## Os02g0224400 (Xaa-Pro dipeptidase), Oryza sativa

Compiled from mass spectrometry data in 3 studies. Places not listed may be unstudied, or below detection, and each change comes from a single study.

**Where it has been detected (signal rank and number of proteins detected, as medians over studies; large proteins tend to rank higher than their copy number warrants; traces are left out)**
  seed: no. 2400 of 6000 (1 study)
  shoot: no. 2500 of 4300 (1 study)
  shoot (Oryza sativa with Rhizoctonia solani): no. 2700 of 4300 (1 study)
  leaf: no. 4300 of 7000 (2 studies, 4200 to 4400)

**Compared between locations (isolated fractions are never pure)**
  Oryza sativa; seed vs leaf: 2.2× higher (n=3)